UTR3 (UDP-galactose/UDP-glucose transporter 3), Arabidopsis thaliana [Q9M9S6]

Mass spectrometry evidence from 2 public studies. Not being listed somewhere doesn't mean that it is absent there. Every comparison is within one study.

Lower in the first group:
* Cvi-0 vs Col-0, imbibed seeds, polysomal fraction — seeds of Arabidopsis thaliana accession Cvi-0 vs seeds of Arabidopsis thaliana accession Col-0 — 3.8-fold (n=3)
* nitrogen starvation vs control with nitrogen, in atg5 knockout — Arabidopsis thaliana plants — 3.1-fold (n=4)
* nitrogen starvation vs control with nitrogen, in atg7 knockout — Arabidopsis thaliana plants — 2.7-fold (n=4)